== Plasma membrane-enriched proteome of human neuroblastoma xenograft model COG-N-421x grown in mice (1 to 197 of 4341) ==

Tumors from the COG-N-421x neuroblastoma xenograft model, grown in mice, were homogenized. Sucrose density gradients were then used to enrich plasma membranes. The work surveyed the surface proteins of neuroblastoma, a childhood cancer of sympathetic neural crest origin, to find candidate immunotherapy targets.

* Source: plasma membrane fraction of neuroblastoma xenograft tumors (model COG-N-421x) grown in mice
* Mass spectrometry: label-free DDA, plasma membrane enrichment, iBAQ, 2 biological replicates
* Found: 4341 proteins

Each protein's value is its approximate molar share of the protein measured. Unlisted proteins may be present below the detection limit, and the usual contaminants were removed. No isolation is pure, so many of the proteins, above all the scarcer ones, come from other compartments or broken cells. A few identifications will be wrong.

1. H4C1 (Histone H4) [P62805]  3.6%
2. TUBA1B (Tubulin alpha-1B chain) [P68363]  3.4%
3. ACTG1 (Actin, cytoplasmic 2) [P63261]  2.6%
4. H3C15 (Histone H3.2) [Q71DI3]  2.4%
5. TUBB4B (Tubulin beta-4B chain) [P68371]  1.7%
6. H2BC21/H2BC3/H2BC17/… (Histone H2B type 2-E) [Q16778]  1.6%
7. PTMA (Prothymosin alpha) [P06454]  1.4%
8. BASP1 (Brain acid soluble protein 1) [P80723]  0.93%
9. HSP90AA1 (Heat shock protein HSP 90-alpha) [P07900]  0.82%
10. ATP5F1B (ATP synthase F(1) complex subunit beta, mitochondrial) [P06576]  0.82%
11. EEF1A1/EEF1A1P5 (Elongation factor 1-alpha 1) [P68104]  0.72%
12. GNB1 (Guanine nucleotide-binding protein G(I)/G(S)/G(T) subunit beta-1) [P62873]  0.68%
13. ATP5F1A (ATP synthase F(1) complex subunit alpha, mitochondrial) [P25705]  0.61%
14. MARCKS (Myristoylated alanine-rich C-kinase substrate) [P29966]  0.61%
15. CALM3/CALM2/CALM1 (Calmodulin-3) [P0DP25]  0.57%
16. MAOA (Amine oxidase [flavin-containing] A) [P21397]  0.55%
17. YWHAE (14-3-3 protein epsilon) [P62258]  0.55%
18. GNG4 (Guanine nucleotide-binding protein G(I)/G(S)/G(O) subunit gamma-4) [P50150]  0.53%
19. MARCKSL1 (MARCKS-related protein) [P49006]  0.52%
20. PPIA (Peptidyl-prolyl cis-trans isomerase A) [P62937]  0.5%
21. PHB1 (Prohibitin 1) [P35232]  0.49%
22. TUBB2B (Tubulin beta-2B chain) [Q9BVA1]  0.46%
23. HSP90AB1 (Heat shock protein HSP 90-beta) [P08238]  0.46%
24. HSP90B1 (Endoplasmin) [P14625]  0.46%
25. CANX (Calnexin) [P27824]  0.45%
26. BSG (Basigin) [P35613]  0.42%
27. HSPA5 (Endoplasmic reticulum chaperone BiP) [P11021]  0.42%
28. CFL1 (Cofilin-1) [P23528]  0.42%
29. YWHAZ (14-3-3 protein zeta/delta) [P63104]  0.42%
30. NCAM1 (Neural cell adhesion molecule 1) [P13591]  0.42%
31. PPIB (Peptidyl-prolyl cis-trans isomerase B) [P23284]  0.41%
32. CHGB (Secretogranin-1) [P05060]  0.4%
33. TUBB (Tubulin beta chain) [P07437]  0.4%
34. GNAO1 (Guanine nucleotide-binding protein G(o) subunit alpha) [P09471]  0.39%
35. H2AC20/H2AC18 (Histone H2A type 2-C) [Q16777]  0.39%
36. HSPA8 (Heat shock cognate 71 kDa protein) [P11142]  0.38%
37. RAC1 (Ras-related C3 botulinum toxin substrate 1) [P63000]  0.37%
38. H1-5 (Histone H1.5) [P16401]  0.36%
39. UCHL1 (Ubiquitin carboxyl-terminal hydrolase isozyme L1) [P09936]  0.36%
40. RPLP2 (Large ribosomal subunit protein P2) [P05387]  0.36%
41. PDIA6 (Protein disulfide-isomerase A6) [Q15084]  0.35%
42. NME1 (Nucleoside diphosphate kinase A) [P15531]  0.34%
43. H2BC14/H2BC15/H2BC9/… (Histone H2B type 1-M) [Q99879]  0.34%
44. GNB2 (Guanine nucleotide-binding protein G(I)/G(S)/G(T) subunit beta-2) [P62879]  0.34%
45. GNAI3 (Guanine nucleotide-binding protein G(i) subunit alpha-3) [P08754]  0.34%
46. YWHAQ (14-3-3 protein theta) [P27348]  0.33%
47. ENO1 (Alpha-enolase) [P06733]  0.32%
48. PDIA3 (Protein disulfide-isomerase A3) [P30101]  0.32%
49. H1-2 (Histone H1.2) [P16403]  0.32%
50. THY1 (Thy-1 membrane glycoprotein) [P04216]  0.3%
51. SLC16A1 (Monocarboxylate transporter 1) [P53985]  0.29%
52. DBH (Dopamine beta-hydroxylase) [P09172]  0.28%
53. ATP1A3 (Sodium/potassium-transporting ATPase subunit alpha-3) [P13637]  0.28%
54. ATP5F1D (ATP synthase F(1) complex subunit delta, mitochondrial) [P30049]  0.28%
55. RPL12 (Large ribosomal subunit protein uL11) [P30050]  0.27%
56. STMN1 (Stathmin) [P16949]  0.27%
57. RAB7A (Ras-related protein Rab-7a) [P51149]  0.27%
58. HSPD1 (60 kDa heat shock protein, mitochondrial) [P10809]  0.26%
59. NPM1 (Nucleophosmin) [P06748]  0.25%
60. SUMO2/SUMO4 (Small ubiquitin-related modifier 2) [P61956]  0.24%
61. NDUFA5 (NADH dehydrogenase [ubiquinone] 1 alpha subcomplex subunit 5) [Q16718]  0.24%
62. PHB2 (Prohibitin-2) [Q99623]  0.24%
63. CD81 (CD81 antigen) [P60033]  0.24%
64. UQCRH (Cytochrome b-c1 complex subunit 6, mitochondrial) [P07919]  0.24%
65. GNG2 (Guanine nucleotide-binding protein G(I)/G(S)/G(O) subunit gamma-2) [P59768]  0.24%
66. HMGB1/HMGB1P1 (High mobility group protein B1) [P09429]  0.24%
67. GNB4 (Guanine nucleotide-binding protein subunit beta-4) [Q9HAV0]  0.24%
68. GAPDH (Glyceraldehyde-3-phosphate dehydrogenase) [P04406]  0.23%
69. VAMP3 (Vesicle-associated membrane protein 3) [Q15836]  0.23%
70. YWHAG (14-3-3 protein gamma) [P61981]  0.23%
71. ATP1A1 (Sodium/potassium-transporting ATPase subunit alpha-1) [P05023]  0.23%
72. ALDOA (Fructose-bisphosphate aldolase A) [P04075]  0.23%
73. RPL22 (Large ribosomal subunit protein eL22) [P35268]  0.23%
74. ATP5ME (ATP synthase F(0) complex subunit e, mitochondrial) [P56385]  0.23%
75. H3C1/H3-4/H3-5 (Histone H3.1) [P68431]  0.22%
76. VDAC2 (Non-selective voltage-gated ion channel VDAC2) [P45880]  0.22%
77. ATP5PD (ATP synthase peripheral stalk subunit d, mitochondrial) [O75947]  0.21%
78. GNAI2 (Guanine nucleotide-binding protein G(i) subunit alpha-2) [P04899]  0.21%
79. CALR (Calreticulin) [P27797]  0.21%
80. PKM (Pyruvate kinase PKM) [P14618]  0.2%
81. RPL7A (Large ribosomal subunit protein eL8) [P62424]  0.2%
82. UQCRC2 (Cytochrome b-c1 complex subunit 2, mitochondrial) [P22695]  0.2%
83. ATP5MK (ATP synthase F(0) complex subunit k, mitochondrial) [Q96IX5]  0.2%
84. GAP43 (Neuromodulin) [P17677]  0.19%
85. ATP5PO (ATP synthase peripheral stalk subunit OSCP, mitochondrial) [P48047]  0.19%
86. RPLP0/RPLP0P6 (Large ribosomal subunit protein uL10) [P05388]  0.19%
87. DNAJC5 (DnaJ homolog subfamily C member 5) [Q9H3Z4]  0.19%
88. UQCR10 (Cytochrome b-c1 complex subunit 9) [Q9UDW1]  0.18%
89. ATP2A2 (Sarcoplasmic/endoplasmic reticulum calcium ATPase 2) [P16615]  0.18%
90. ATP5PF (ATP synthase peripheral stalk subunit F6, mitochondrial) [P18859]  0.18%
91. RPS27A (Ubiquitin-ribosomal protein eS31 fusion protein) [P62979]  0.18%
92. GNG3 (Guanine nucleotide-binding protein G(I)/G(S)/G(O) subunit gamma-3) [P63215]  0.18%
93. SLC25A6 (ADP/ATP translocase 3) [P12236]  0.18%
94. RPL10A (Large ribosomal subunit protein uL1) [P62906]  0.18%
95. RAB2A (Ras-related protein Rab-2A) [P61019]  0.18%
96. RHOA (Transforming protein RhoA) [P61586]  0.17%
97. ATP1B3 (Sodium/potassium-transporting ATPase subunit beta-3) [P54709]  0.17%
98. CDC42 (Cell division control protein 42 homolog) [P60953]  0.17%
99. ATP5MG (ATP synthase F(0) complex subunit g, mitochondrial) [O75964]  0.17%
100. COX7A2 (Cytochrome c oxidase subunit 7A2, mitochondrial) [P14406]  0.17%
101. VAPA (Vesicle-associated membrane protein-associated protein A) [Q9P0L0]  0.17%
102. ARHGDIA (Rho GDP-dissociation inhibitor 1) [P52565]  0.16%
103. ANXA2 (Annexin A2) [P07355]  0.16%
104. CYB5R3 (NADH-cytochrome b5 reductase 3) [P00387]  0.16%
105. RPL35 (Large ribosomal subunit protein uL29) [P42766]  0.16%
106. CYCS (Cytochrome c) [P99999]  0.16%
107. GNG5 (Guanine nucleotide-binding protein G(I)/G(S)/G(O) subunit gamma-5) [P63218]  0.16%
108. SCARB2 (Lysosome membrane protein 2) [Q14108]  0.16%
109. RAB5C (Ras-related protein Rab-5C) [P51148]  0.16%
110. DPYSL2 (Dihydropyrimidinase-related protein 2) [Q16555]  0.15%
111. SET (Protein SET) [Q01105]  0.15%
112. PRDX2 (Peroxiredoxin-2) [P32119]  0.15%
113. RPL30 (Large ribosomal subunit protein eL30) [P62888]  0.15%
114. PGRMC1 (Membrane-associated progesterone receptor component 1) [O00264]  0.15%
115. ATP5F1C (ATP synthase F(1) complex subunit gamma, mitochondrial) [P36542]  0.15%
116. CALU (Calumenin) [O43852]  0.15%
117. UQCRC1 (Cytochrome b-c1 complex subunit 1, mitochondrial) [P31930]  0.15%
118. RAP1A (Ras-related protein Rap-1A) [P62834]  0.15%
119. LDHB (L-lactate dehydrogenase B chain) [P07195]  0.14%
120. ATP5PB (ATP synthase peripheral stalk subunit b, mitochondrial) [P24539]  0.14%
121. GFRA2 (GDNF family receptor alpha-2) [O00451]  0.14%
122. TUBB3 (Tubulin beta-3 chain) [Q13509]  0.14%
123. H2AX/H2AC1 (Histone H2AX) [P16104]  0.14%
124. TXN (Thioredoxin) [P10599]  0.14%
125. GNG12 (Guanine nucleotide-binding protein G(I)/G(S)/G(O) subunit gamma-12) [Q9UBI6]  0.14%
126. RAN (GTP-binding nuclear protein Ran) [P62826]  0.14%
127. MYL12B (Myosin regulatory light chain 12B) [O14950]  0.14%
128. FLOT2 (Flotillin-2) [Q14254]  0.14%
129. RPN1 (Dolichyl-diphosphooligosaccharide--protein glycosyltransferase subunit 1) [P04843]  0.14%
130. CKB (Creatine kinase B-type) [P12277]  0.13%
131. CYC1 (Cytochrome c1, heme protein, mitochondrial) [P08574]  0.13%
132. RPN2 (Dolichyl-diphosphooligosaccharide--protein glycosyltransferase subunit 2) [P04844]  0.13%
133. LDHA (L-lactate dehydrogenase A chain) [P00338]  0.13%
134. EIF4A1 (Eukaryotic initiation factor 4A-I) [P60842]  0.13%
135. RPL6 (Large ribosomal subunit protein eL6) [Q02878]  0.13%
136. IMMT (MICOS complex subunit MIC60) [Q16891]  0.13%
137. PTMS (Parathymosin) [P20962]  0.13%
138. TUBA1C (Tubulin alpha-1C chain) [Q9BQE3]  0.13%
139. RPL18 (Large ribosomal subunit protein eL18) [Q07020]  0.13%
140. ROMO1 (Reactive oxygen species modulator 1) [P60602]  0.13%
141. RPL8 (Large ribosomal subunit protein uL2) [P62917]  0.13%
142. HMGB2 (High mobility group protein B2) [P26583]  0.12%
143. CHGA (Chromogranin-A) [P10645]  0.12%
144. RPL11 (Large ribosomal subunit protein uL5) [P62913]  0.12%
145. COX4I1 (Cytochrome c oxidase subunit 4 isoform 1, mitochondrial) [P13073]  0.12%
146. RAB1A (Ras-related protein Rab-1A) [P62820]  0.12%
147. VDAC1 (Non-selective voltage-gated ion channel VDAC1) [P21796]  0.12%
148. HNRNPA2B1 (Heterogeneous nuclear ribonucleoproteins A2/B1) [P22626]  0.12%
149. PFN1 (Profilin-1) [P07737]  0.12%
150. VDAC3 (Non-selective voltage-gated ion channel VDAC3) [Q9Y277]  0.12%
151. TUBB8 (Tubulin beta-8 chain) [Q3ZCM7]  0.12%
152. FLOT1 (Flotillin-1) [O75955]  0.12%
153. EEF2 (Elongation factor 2) [P13639]  0.12%
154. MT-ATP6 (ATP synthase F(0) complex subunit a) [P00846]  0.12%
155. RPL4 (Large ribosomal subunit protein uL4) [P36578]  0.12%
156. RPS27 (Small ribosomal subunit protein eS27) [P42677]  0.12%
157. PRDX1 (Peroxiredoxin-1) [Q06830]  0.12%
158. HRAS (GTPase HRas) [P01112]  0.12%
159. HNRNPK (Heterogeneous nuclear ribonucleoprotein K) [P61978]  0.12%
160. MGST3 (Glutathione S-transferase 3, mitochondrial) [O14880]  0.11%
161. FXYD6 (FXYD domain-containing ion transport regulator 6) [Q9H0Q3]  0.11%
162. RPL5 (Large ribosomal subunit protein uL18) [P46777]  0.11%
163. ARF4 (ADP-ribosylation factor 4) [P18085]  0.11%
164. ATP1B1 (Sodium/potassium-transporting ATPase subunit beta-1) [P05026]  0.11%
165. RPL13 (Large ribosomal subunit protein eL13) [P26373]  0.11%
166. ANP32A (Acidic leucine-rich nuclear phosphoprotein 32 family member A) [P39687]  0.11%
167. CHCHD3 (MICOS complex subunit MIC19) [Q9NX63]  0.11%
168. SPCS1 (Signal peptidase complex subunit 1) [Q9Y6A9]  0.11%
169. CHCHD2/CHCHD2P9 (Coiled-coil-helix-coiled-coil-helix domain-containing protein 2) [Q9Y6H1]  0.11%
170. LRRC59 (Leucine-rich repeat-containing protein 59) [Q96AG4]  0.11%
171. RPL9 (Large ribosomal subunit protein uL6) [P32969]  0.11%
172. CTNNB1 (Catenin beta-1) [P35222]  0.11%
173. SCAMP1 (Secretory carrier-associated membrane protein 1) [O15126]  0.11%
174. RPS8 (Small ribosomal subunit protein eS8) [P62241]  0.11%
175. SCAMP3 (Secretory carrier-associated membrane protein 3) [O14828]  0.11%
176. P4HB (Protein disulfide-isomerase) [P07237]  0.11%
177. RAP1B/RAP1BL (Ras-related protein Rap-1b) [P61224]  0.11%
178. CD9 (CD9 antigen) [P21926]  0.11%
179. CKAP4 (Cytoskeleton-associated protein 4) [Q07065]  0.1%
180. RAB14 (Ras-related protein Rab-14) [P61106]  0.1%
181. EBP (3-beta-hydroxysteroid-Delta(8),Delta(7)-isomerase) [Q15125]  0.1%
182. SOD1 (Superoxide dismutase [Cu-Zn]) [P00441]  0.1%
183. SLC25A13 (Electrogenic aspartate/glutamate antiporter SLC25A13, mitochondrial) [Q9UJS0]  0.1%
184. PGAM1 (Phosphoglycerate mutase 1) [P18669]  0.1%
185. MDH2 (Malate dehydrogenase, mitochondrial) [P40926]  0.1%
186. CYB5B (Cytochrome b5 type B) [O43169]  0.1%
187. NCL (Nucleolin) [P19338]  0.1%
188. RPL29 (Large ribosomal subunit protein eL29) [P47914]  0.1%
189. HNRNPD (Heterogeneous nuclear ribonucleoprotein D0) [Q14103]  0.1%
190. RPS14 (Small ribosomal subunit protein uS11) [P62263]  0.1%
191. RPL18A (Large ribosomal subunit protein eL20) [Q02543]  0.097%
192. RPL23A (Large ribosomal subunit protein uL23) [P62750]  0.097%
193. TMEM63B (Mechanosensitive cation channel TMEM63B) [Q5T3F8]  0.096%
194. MTCH2 (Mitochondrial carrier homolog 2) [Q9Y6C9]  0.096%
195. HNRNPA1/HNRNPA1L2 (Heterogeneous nuclear ribonucleoprotein A1) [P09651]  0.096%
196. SLC25A5 (ADP/ATP translocase 2) [P05141]  0.095%
197. YWHAB (14-3-3 protein beta/alpha) [P31946]  0.095%

Secretogranin-1 (CHGB) and monoamine oxidase A point to the catecholaminergic, neuroendocrine character of the tumor. NCAM1, BASP1 and MARCKS reflect its neuronal membrane. Histones, ER chaperones and mitochondrial proteins show that the gradient fraction still holds other compartments, and shared mouse host sequences may be assigned to human entries.